**Bacillus subtilis mutL, DNA mismatch repair protein MutL [P49850]**

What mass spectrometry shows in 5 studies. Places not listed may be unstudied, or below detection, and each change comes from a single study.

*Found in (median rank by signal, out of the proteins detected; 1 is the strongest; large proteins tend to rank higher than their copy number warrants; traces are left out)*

- cultured cells; rank 890 of 1700 (3 studies, 560 to 1000)
- pellicle biofilm; rank 1600 of 2500 (1 study)

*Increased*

- 3% ethanol (60 min) vs untreated, in Bacillus subtilis PY79 wild-type cells: 1.7× (n=3)